**Serpin family B member 1 (SERPINB1) in Chlorocebus sabaeus**

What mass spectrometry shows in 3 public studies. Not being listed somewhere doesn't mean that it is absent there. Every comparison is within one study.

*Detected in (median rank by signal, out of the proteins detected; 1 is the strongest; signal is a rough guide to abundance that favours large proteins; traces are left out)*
Vero E6 cells (Chlorocebus sabaeus with Severe acute respiratory syndrome coronavirus 2)  #1200 of 5300 (2 studies, 650 to 1700)
Vero E6 cells  #2000 of 6100 (1 study)
COS-7 cells  #3100 of 7900 (1 study)